RPL35AB, Large ribosomal subunit protein eL33z, Arabidopsis thaliana

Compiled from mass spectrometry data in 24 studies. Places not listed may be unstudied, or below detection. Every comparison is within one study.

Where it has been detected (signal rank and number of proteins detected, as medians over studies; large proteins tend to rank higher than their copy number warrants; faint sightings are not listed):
- whole plant | no. 1200 of 7700 (2 studies, 1100 to 1300)
- rosette | no. 1000 of 4600 (2 studies, 720 to 1300)
- shoot | no. 1100 of 5200 (2 studies, 600 to 1600)
- leaf epidermis (Arabidopsis thaliana with Fusarium graminearum) | no. 1100 of 3600 (1 study)
- seedling (Arabidopsis thaliana with Actinacidiphila bryophytorum) | no. 1000 of 2400 (1 study)
- seedling | no. 1300 of 3500 (8 studies, middle half 820 to 1800)
- seedling (Arabidopsis thaliana with Actinacidiphila cocklensis) | no. 1100 of 2400 (1 study)
- seed | no. 890 of 1400 (1 study)
- root | no. 2200 of 6200 (4 studies, 390 to 2800)
- leaf epidermis | no. 2000 of 3700 (1 study)

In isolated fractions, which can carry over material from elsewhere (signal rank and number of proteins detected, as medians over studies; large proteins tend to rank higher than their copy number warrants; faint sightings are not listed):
- leaf, cell wall | no. 380 of 2300 (1 study)
- leaf, membranes | no. 550 of 2600 (1 study)
- seed, monosomes | no. 1200 of 6300 (1 study)
- root, plasma membrane | no. 1100 of 4800 (1 study)

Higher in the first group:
- 10 mM KNO3 vs 1 mM KNO3, in Col-0 wild type — roots of 11-day-old Arabidopsis thaliana seedlings — 1.5× (n=4)
- 48 h vs 26 h after imbibition — seeds of Arabidopsis thaliana Col-0 — 9.9× (n=3)
- chs5 mutant vs Col-0 wild type, both mock-inoculated — axenic Arabidopsis thaliana seedlings grown in vitro for 24 days — 3.3× (n=3)

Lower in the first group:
- simultaneous copper and iron deficiency vs control — rosette leaves of hydroponically grown Arabidopsis thaliana Col-0 plants — 1.8× (n=4)
- Cvi-0 vs Col-0, imbibed seeds, monosomal fraction — seeds of Arabidopsis thaliana accession Cvi-0 vs seeds of Arabidopsis thaliana accession Col-0 — 3.8× (n=3)
- carbon starvation vs control with carbon, in atg7 knockout — Arabidopsis thaliana plants — 1.6× (n=4)
- nitrogen starvation vs control with nitrogen, in atg7 knockout — Arabidopsis thaliana plants — 1.7× (n=4)

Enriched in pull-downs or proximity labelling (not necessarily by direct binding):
- RPL18 pull-down vs Col-0 control — immunoprecipitates from mitochondria-enriched fractions of Arabidopsis thaliana seedlings — quantified only in RPL18 IP (n=2)
- ERC1-TurboID pull-down vs TurboID alone — streptavidin pull-downs of biotinylated proteins from Arabidopsis thaliana seedlings expressing TurboID — 2.6× (n=3)